# FER1L5 (Fer-1-like protein 5), Homo sapiens

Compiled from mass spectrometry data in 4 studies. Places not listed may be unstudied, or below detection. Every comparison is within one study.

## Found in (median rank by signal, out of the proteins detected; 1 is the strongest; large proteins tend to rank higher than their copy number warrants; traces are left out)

heart left ventricle — no. 1300 of 2500 (1 study)
cancer cell lines — no. 3200 of 7300 (1 study)

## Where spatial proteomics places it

cytosol (UniProt gives cell membrane and membrane) — NCI-H1975 cells

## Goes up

neoplastic parenchyma vs histologically healthy acinar parenchyma — microdissected parenchymal regions of pancreas from pancreatic ductal adenocarcinoma patients — 5.1x (n=9)